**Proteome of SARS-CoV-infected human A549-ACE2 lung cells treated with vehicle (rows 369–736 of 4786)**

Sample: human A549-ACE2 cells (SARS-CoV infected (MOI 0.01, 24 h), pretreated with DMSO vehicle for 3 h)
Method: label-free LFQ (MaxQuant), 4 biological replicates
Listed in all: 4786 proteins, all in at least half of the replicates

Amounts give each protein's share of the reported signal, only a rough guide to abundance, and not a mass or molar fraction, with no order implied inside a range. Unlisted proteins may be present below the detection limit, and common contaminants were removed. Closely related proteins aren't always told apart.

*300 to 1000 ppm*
Very long-chain specific acyl-CoA dehydrogenase, mitochondrial (ACADVL)
Acetyl-CoA acetyltransferase, mitochondrial (ACAT1)
Aconitate hydratase, mitochondrial (ACO2)
Actin-related protein 3 (ACTR3)
Adenylosuccinate synthetase isozyme 2 (ADSS2)
Activator of 90 kDa heat shock protein ATPase homolog 1 (AHSA1)
Aldo-keto reductase family 1 member A1 (AKR1A1)
CD166 antigen (ALCAM)
Fructose-bisphosphate aldolase C (ALDOC)
Acidic leucine-rich nuclear phosphoprotein 32 family member A (ANP32A)
Annexin A3 (ANXA3)
Annexin A7 (ANXA7)
AP-2 complex subunit beta (AP2B1)
Adenine phosphoribosyltransferase (APRT)
ADP-ribosylation factor 1 (ARF1)
B-cell receptor-associated protein 31 (BCAP31)
Calcyclin-binding protein (CACYBP)
Multifunctional protein CAD (CAD)
Calpain small subunit 1 (CAPNS1)
Caprin-1 (CAPRIN1)
F-actin-capping protein subunit alpha-1 (CAPZA1)
Cell cycle and apoptosis regulator protein 2 (CCAR2)
CD44 antigen (CD44)
Coatomer subunit alpha (COPA)
Complexin-2 (CPLX2)
Cysteine-rich protein 1 (CRIP1)
Quinone oxidoreductase (CRYZ)
DNA damage-binding protein 1 (DDB1)
Probable ATP-dependent RNA helicase DDX17 (DDX17)
Spliceosome RNA helicase DDX39B (DDX39B)
ATP-dependent RNA helicase DHX15 (DHX15)
DnaJ homolog subfamily A member 1 (DNAJA1)
DnaJ homolog subfamily A member 2 (DNAJA2)
Dipeptidyl peptidase 3 (DPP3)
Desmoglein-2 (DSG2)
Desmoplakin (DSP)
Dystonin (DST)
Eukaryotic translation initiation factor 2 subunit 1 (EIF2S1)
Eukaryotic translation initiation factor 2 subunit 3 (EIF2S3/EIF2S3B)
Eukaryotic translation initiation factor 3 subunit B (EIF3B)
Eukaryotic translation initiation factor 3 subunit F (EIF3F)
Eukaryotic translation initiation factor 6 (EIF6)
Endoplasmic reticulum resident protein 29 (ERP29)
Fatty acid-binding protein 5 (FABP5)
Farnesyl pyrophosphate synthase (FDPS)
Fumarate hydratase, mitochondrial (FH)
Peptidyl-prolyl cis-trans isomerase FKBP1A (FKBP1A)
Glutamate--cysteine ligase regulatory subunit (GCLM)
Glutamate dehydrogenase 1, mitochondrial (GLUD1)
GMP synthase [glutamine-hydrolyzing] (GMPS)
Guanine nucleotide-binding protein G(I)/G(S)/G(T) subunit beta-1 (GNB1)
Eukaryotic peptide chain release factor GTP-binding subunit ERF3A (GSPT1)
Glutathione S-transferase omega-1 (GSTO1)
Histone H2B type 1-H (H2BC9/H2BC18/H2BC14/…)
Trifunctional enzyme subunit beta, mitochondrial (HADHB)
Vigilin (HDLBP)
Adenosine 5'-monophosphoramidase HINT1 (HINT1)
High mobility group protein HMG-I/HMG-Y (HMGA1)
High mobility group protein B1 (HMGB1/HMGB1P1)
High mobility group protein B3 (HMGB3)
Heme oxygenase 1 (HMOX1)
Heterogeneous nuclear ribonucleoprotein A3 (HNRNPA3)
Heterogeneous nuclear ribonucleoprotein F (HNRNPF)
Heterogeneous nuclear ribonucleoprotein H3 (HNRNPH3)
Heterogeneous nuclear ribonucleoprotein U-like protein 2 (HNRNPUL2)
3-hydroxyacyl-CoA dehydrogenase type-2 (HSD17B10)
Peroxisomal multifunctional enzyme type 2 (HSD17B4)
Hypoxia up-regulated protein 1 (HYOU1)
Interleukin enhancer-binding factor 2 (ILF2)
Importin-5 (IPO5)
Importin-7 (IPO7)
Lysine--tRNA ligase (KARS1)
KH domain-containing, RNA-binding, signal transduction-associated protein 1 (KHDRBS1)
Importin subunit alpha-1 (KPNA2)
Leucine--tRNA ligase, cytoplasmic (LARS1)
Leukotriene A-4 hydrolase (LTA4H)
Microtubule-associated protein RP/EB family member 1 (MAPRE1)
S-adenosylmethionine synthase isoform type-2 (MAT2A)
DNA replication licensing factor MCM3 (MCM3)
DNA replication licensing factor MCM7 (MCM7)
Unconventional myosin-Ic (MYO1C)
Nucleoprotein (N) from Severe acute respiratory syndrome coronavirus 2
Nucleosome assembly protein 1-like 1 (NAP1L1)
Asparagine--tRNA ligase, cytoplasmic (NARS1)
Nuclear autoantigenic sperm protein (NASP)
Nicotinamide N-methyltransferase (NNMT)
PDZ and LIM domain protein 5 (PDLIM5)
Pyridoxal kinase (PDXK)
Phosphoribosylformylglycinamidine synthase (PFAS)
Cytosolic phospholipase A2 (PLA2G4A)
Protein phosphatase 1G (PPM1G)
Pre-mRNA-processing-splicing factor 8 (PRPF8)
Prosaposin (PSAP)
Proteasome subunit alpha type-2 (PSMA2)
Proteasome subunit alpha type-4 (PSMA4)
Proteasome subunit alpha type-5 (PSMA5)
Proteasome subunit alpha type-6 (PSMA6)
Proteasome subunit alpha type-7 (PSMA7)
Proteasome subunit beta type-1 (PSMB1)
Proteasome subunit beta type-5 (PSMB5)
Proteasome subunit beta type-6 (PSMB6)
26S proteasome regulatory subunit 4 (PSMC1)
26S proteasome regulatory subunit 6A (PSMC3)
26S proteasome regulatory subunit 6B (PSMC4)
26S proteasome regulatory subunit 8 (PSMC5)
26S proteasome regulatory subunit 10B (PSMC6)
26S proteasome non-ATPase regulatory subunit 11 (PSMD11)
Proteasome activator complex subunit 1 (PSME1)
Parathymosin (PTMS)
Ras-related protein Rab-5C (RAB5C)
E3 SUMO-protein ligase RanBP2 (RANBP2)
Ras-related protein Rap-1b (RAP1B/RAP1BL)
Reticulocalbin-1 (RCN1)
Radixin (RDX)
Aminopeptidase B (RNPEP)
Large ribosomal subunit protein uL16 (RPL10)
Large ribosomal subunit protein eL15 (RPL15)
Large ribosomal subunit protein uL15 (RPL27A)
Large ribosomal subunit protein eL28 (RPL28)
Large ribosomal subunit protein eL34 (RPL34)
Large ribosomal subunit protein uL6 (RPL9)
Small ribosomal subunit protein uS8 (RPS15A)
Small ribosomal subunit protein uS9 (RPS16)
Small ribosomal subunit protein uS10 (RPS20)
Small ribosomal subunit protein eS21 (RPS21)
Small ribosomal subunit protein eS27 (RPS27)
RRP12-like protein (RRP12)
Ribosomal L1 domain-containing protein 1 (RSL1D1)
Reticulon-4 (RTN4)
RuvB-like 2 (RUVBL2)
Spike glycoprotein (S) from Severe acute respiratory syndrome coronavirus
Succinate dehydrogenase [ubiquinone] flavoprotein subunit, mitochondrial (SDHA)
Leukocyte elastase inhibitor (SERPINB1)
Splicing factor 3A subunit 1 (SF3A1)
Splicing factor 3B subunit 1 (SF3B1)
Splicing factor 3B subunit 2 (SF3B2)
Splicing factor 3B subunit 3 (SF3B3)
Serine hydroxymethyltransferase, mitochondrial (SHMT2)
Solute carrier family 25 member 3 (SLC25A3)
STE20-like serine/threonine-protein kinase (SLK)
Serine/arginine repetitive matrix protein 2 (SRRM2)
Serine/arginine-rich splicing factor 1 (SRSF1)
Serine/arginine-rich splicing factor 2 (SRSF2)
Serine/arginine-rich splicing factor 6 (SRSF6)
Lupus La protein (SSB)
Stomatin-like protein 2, mitochondrial (STOML2)
Serine-threonine kinase receptor-associated protein (STRAP)
Succinate--CoA ligase [GDP-forming] subunit beta, mitochondrial (SUCLG2)
FACT complex subunit SPT16 (SUPT16H)
TATA-binding protein-associated factor 2N (TAF15)
Transcription elongation factor A protein 1 (TCEA1)
Treacle protein (TCOF1)
Tight junction protein 1 (TJP1)
Transportin-1 (TNPO1)
Tensin-3 (TNS3)
Tumor protein D52 (TPD52)
Tumor protein D54 (TPD52L2)
Tropomyosin alpha-1 chain (TPM1)
Nucleoprotein TPR (TPR)
Tubulin beta-3 chain (TUBB3)
Thioredoxin domain-containing protein 5 (TXNDC5)
Thioredoxin-like protein 1 (TXNL1)
Splicing factor U2AF 65 kDa subunit (U2AF2)
UTP--glucose-1-phosphate uridylyltransferase (UGP2)
Ubiquitin carboxyl-terminal hydrolase 14 (USP14)
Ubiquitin carboxyl-terminal hydrolase 5 (USP5)
Vacuolar protein sorting-associated protein 35 (VPS35)
Exportin-1 (XPO1)

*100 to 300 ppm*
ATP-binding cassette sub-family E member 1 (ABCE1)
Cytoplasmic aconitate hydratase (ACO1)
Fatty acid CoA ligase Acsl3 (ACSL3)
Alpha-centractin (ACTR1A)
Double-stranded RNA-specific adenosine deaminase (ADAR)
A-kinase anchor protein 12 (AKAP12)
Aldo-keto reductase family 1 member C2 (AKR1C2)
Delta-1-pyrroline-5-carboxylate synthase (ALDH18A1)
Aldehyde dehydrogenase, mitochondrial (ALDH2)
Alpha-aminoadipic semialdehyde dehydrogenase (ALDH7A1)
Annexin A11 (ANXA11)
Adipocyte plasma membrane-associated protein (APMAP)
Coatomer subunit delta (ARCN1)
ADP-ribosylation factor GTPase-activating protein 1 (ARFGAP1)
Atlastin-3 (ATL3)
ATP synthase peripheral stalk subunit d, mitochondrial (ATP5PD)
V-type proton ATPase catalytic subunit A (ATP6V1A)
Ataxin-2-like protein (ATXN2L)
BAG family molecular chaperone regulator 3 (BAG3)
Biliverdin reductase A (BLVRA)
Transcription factor BTF3 (BTF3)
Mitotic checkpoint protein BUB3 (BUB3)
eIF5-mimic protein 2 (BZW1)
eIF5-mimic protein 1 (BZW2)
Calumenin (CALU)
Caveolin-1 (CAV1)
Caveolae-associated protein 1 (CAVIN1)
Cell division control protein 42 homolog (CDC42)
Cyclin-dependent kinase 1 (CDK1)
Cytoskeleton-associated protein 5 (CKAP5)
Cytosolic non-specific dipeptidase (CNDP2)
Contactin-1 (CNTN1)
Coatomer subunit beta (COPB1)
Coatomer subunit gamma-1 (COPG1)
Cytochrome c oxidase subunit 4 isoform 1, mitochondrial (COX4I1)
Cytochrome c oxidase subunit 5A, mitochondrial (COX5A)
Copine-3 (CPNE3)
Cold shock domain-containing protein E1 (CSDE1)
Catenin delta-1 (CTNND1)
Cathepsin B (CTSB)
Cytochrome b5 type B (CYB5B)
CYFIP-related Rac1 interactor B (CYRIB)
Dynactin subunit 1 (DCTN1)
D-dopachrome decarboxylase (DDT/DDTL)
Probable ATP-dependent RNA helicase DDX46 (DDX46)
Dihydrolipoyl dehydrogenase, mitochondrial (DLD)
Dynamin-1-like protein (DNM1L)
Deoxyuridine 5'-triphosphate nucleotidohydrolase, mitochondrial (DUT)
EF-hand domain-containing protein D2 (EFHD2)
116 kDa U5 small nuclear ribonucleoprotein component (EFTUD2)
EH domain-containing protein 1 (EHD1)
Eukaryotic translation initiation factor 1 (EIF1/EIF1B)
Eukaryotic translation initiation factor 3 subunit C (EIF3C/EIF3CL)
Eukaryotic translation initiation factor 3 subunit D (EIF3D)
Eukaryotic translation initiation factor 3 subunit E (EIF3E)
Eukaryotic translation initiation factor 3 subunit G (EIF3G)
Eukaryotic translation initiation factor 3 subunit L (EIF3L)
Eukaryotic translation initiation factor 4 gamma 2 (EIF4G2)
Eukaryotic translation initiation factor 5 (EIF5)
ELAV-like protein 1 (ELAVL1)
Band 4.1-like protein 1 (EPB41L1)
Enhancer of rudimentary homolog (ERH)
S-formylglutathione hydrolase (ESD)
Eukaryotic peptide chain release factor subunit 1 (ETF1)
Squalene synthase (FDFT1)
Flap endonuclease 1 (FEN1)
Trifunctional purine biosynthetic protein adenosine-3 (GART)
Glutamate--cysteine ligase catalytic subunit (GCLC)
Glutamine--fructose-6-phosphate aminotransferase [isomerizing] 1 (GFPT1)
Glutaredoxin-3 (GLRX3)
Guanine nucleotide-binding protein G(I)/G(S)/G(T) subunit beta-2 (GNB2)
Guanine nucleotide-binding protein G(I)/G(S)/G(O) subunit gamma-12 (GNG12)
Gelsolin (GSN)
Glutathione synthetase (GSS)
General transcription factor II-I (GTF2I)
Histone H1.3 (H1-3)
Histidine--tRNA ligase, cytoplasmic (HARS1)
Heterogeneous nuclear ribonucleoprotein U-like protein 1 (HNRNPUL1)
Hypoxanthine-guanine phosphoribosyltransferase (HPRT1)
Isoleucine--tRNA ligase, mitochondrial (IARS2)
Isocitrate dehydrogenase [NAD] subunit alpha, mitochondrial (IDH3A)
Isopentenyl-diphosphate Delta-isomerase 1 (IDI1)
Insulin-like growth factor 2 mRNA-binding protein 1 (IGF2BP1)
Inverted formin-2 (INF2)
Jupiter microtubule associated homolog 1 (JPT1)
Junction plakoglobin (JUP)
Cytosol aminopeptidase (LAP3)
Mitochondrial proton/calcium exchanger protein (LETM1)
Lamin-B2 (LMNB2)
LIM domain only protein 7 (LMO7)
Lon protease homolog, mitochondrial (LONP1)
Leucine-rich repeat flightless-interacting protein 1 (LRRFIP1)
Membrane protein (M) from Severe acute respiratory syndrome coronavirus
Microtubule-actin cross-linking factor 1, isoforms 1/2/3/4/5 (MACF1)
Core histone macro-H2A.1 (MACROH2A1)
Methionine--tRNA ligase, cytoplasmic (MARS1)
DNA replication licensing factor MCM2 (MCM2)
DNA replication licensing factor MCM4 (MCM4)
NADP-dependent malic enzyme (ME1)
Methionine aminopeptidase 2 (METAP2)
Mitotic interactor and substrate of PLK1 (MISP)
DNA mismatch repair protein Msh6 (MSH6)
Myosin regulatory light chain 12A (MYL12A)
N-alpha-acetyltransferase 15, NatA auxiliary subunit (NAA15)
Nucleosome assembly protein 1-like 4 (NAP1L4)
NADH-ubiquinone oxidoreductase 75 kDa subunit, mitochondrial (NDUFS1)
Protein Niban 2 (NIBAN2)
Omega-amidase NIT2 (NIT2)
Nucleolar and coiled-body phosphoprotein 1 (NOLC1)
28S rRNA (cytosine(4447)-C(5))-methyltransferase (NOP2)
Neuronal cell adhesion molecule (NRCAM)
RNA cytosine C(5)-methyltransferase NSUN2 (NSUN2)
2-oxoglutarate dehydrogenase complex component E1 (OGDH)
Obg-like ATPase 1 (OLA1)
Ubiquitin thioesterase OTUB1 (OTUB1)
Palladin (PALLD)
Pyruvate dehydrogenase E1 component subunit alpha, somatic form, mitochondrial (PDHA1)
Pyruvate dehydrogenase E1 component subunit beta, mitochondrial (PDHB)
Xaa-Pro dipeptidase (PEPD)
Phosphoglucomutase-1 (PGM1)
Membrane-associated progesterone receptor component 1 (PGRMC1)
Serum paraoxonase/arylesterase 2 (PON2)
Serine/threonine-protein phosphatase PP1-alpha catalytic subunit (PPP1CA)
Serine/threonine-protein phosphatase 2A catalytic subunit alpha isoform (PPP2CA)
Peroxiredoxin-4 (PRDX4)
Prolyl endopeptidase (PREP)
Pre-mRNA-processing factor 19 (PRPF19)
Proteasome subunit beta type-4 (PSMB4)
26S proteasome non-ATPase regulatory subunit 13 (PSMD13)
26S proteasome non-ATPase regulatory subunit 4 (PSMD4)
Proteasome activator complex subunit 2 (PSME2)
Prostaglandin reductase 1 (PTGR1)
Poly(U)-binding-splicing factor PUF60 (PUF60)
Glutamine--tRNA ligase (QARS1)
RNA-binding protein Raly (RALY)
Ran-specific GTPase-activating protein (RANBP1)
Ran GTPase-activating protein 1 (RANGAP1)
Histone-binding protein RBBP4 (RBBP4)
RNA-binding protein 14 (RBM14)
Transforming protein RhoA (RHOA)
Large ribosomal subunit protein uL13 (RPL13A)
Large ribosomal subunit protein eL20 (RPL18A)
Large ribosomal subunit protein eL29 (RPL29)
Large ribosomal subunit protein eL30 (RPL30)
Large ribosomal subunit protein eL32 (RPL32)
Large ribosomal subunit protein uL29 (RPL35)
Large ribosomal subunit protein eL33 (RPL35A)
Large ribosomal subunit protein eL36 (RPL36)
Small ribosomal subunit protein uS19 (RPS15)
Small ribosomal subunit protein eS26 (RPS26/RPS26P11)
RNA-splicing ligase RtcB homolog (RTCB)
SUMO-activating enzyme subunit 1 (SAE1)
Scaffold attachment factor B1 (SAFB)
Septin-7 (SEPTIN7)
Serpin H1 (SERPINH1)
Shootin-1 (SHTN1)
Solute carrier family 12 member 2 (SLC12A2)
Neutral amino acid transporter B(0) (SLC1A5)
ADP/ATP translocase 3 (SLC25A6)
Large neutral amino acids transporter small subunit 1 (SLC7A5)
Structural maintenance of chromosomes protein 1A (SMC1A)
Structural maintenance of chromosomes protein 2 (SMC2)
Structural maintenance of chromosomes protein 4 (SMC4)
U5 small nuclear ribonucleoprotein 200 kDa helicase (SNRNP200)
U1 small nuclear ribonucleoprotein 70 kDa (SNRNP70)
U1 small nuclear ribonucleoprotein A (SNRPA)
Small nuclear ribonucleoprotein Sm D2 (SNRPD2)
Sepiapterin reductase (SPR)
Sulfide:quinone oxidoreductase, mitochondrial (SQOR)
Signal recognition particle 14 kDa protein (SRP14)
Signal recognition particle subunit SRP68 (SRP68)
Signal recognition particle subunit SRP72 (SRP72)
Serrate RNA effector molecule homolog (SRRT)
Single-stranded DNA-binding protein, mitochondrial (SSBP1)
FACT complex subunit SSRP1 (SSRP1)
Hsc70-interacting protein (ST13/ST13P5)
Signal transducer and activator of transcription 1-alpha/beta (STAT1)
Stathmin (STMN1)
Small ubiquitin-related modifier 2 (SUMO2/SUMO4)
Tubulin-specific chaperone A (TBCA)
Tubulin-folding cofactor B (TBCB)
Thyroid hormone receptor-associated protein 3 (THRAP3)
182 kDa tankyrase-1-binding protein (TNKS1BP1)
Mitochondrial import receptor subunit TOM70 (TOMM70)
DNA topoisomerase 1 (TOP1)
Translationally-controlled tumor protein (TPT1)
Thioredoxin domain-containing protein 17 (TXNDC17)
SUMO-activating enzyme subunit 2 (UBA2)
Ubiquitin-conjugating enzyme E2 L3 (UBE2L3/UBE2L5)
Ubiquitin-conjugating enzyme E2 N (UBE2N/UBE2NL)
Ubiquitin-conjugating enzyme E2 variant 1 (UBE2V1)
E3 ubiquitin-protein ligase UBR4 (UBR4)
Cytochrome b-c1 complex subunit Rieske, mitochondrial (UQCRFS1/UQCRFS1P1)
Vesicle-associated membrane protein-associated protein A (VAPA)
Valine--tRNA ligase (VARS1)
Synaptic vesicle membrane protein VAT-1 homolog (VAT1)
5'-3' exoribonuclease 2 (XRN2)
Y-box-binding protein 3 (YBX3)
14-3-3 protein eta (YWHAH)
Zinc finger CCCH-type antiviral protein 1 (ZC3HAV1)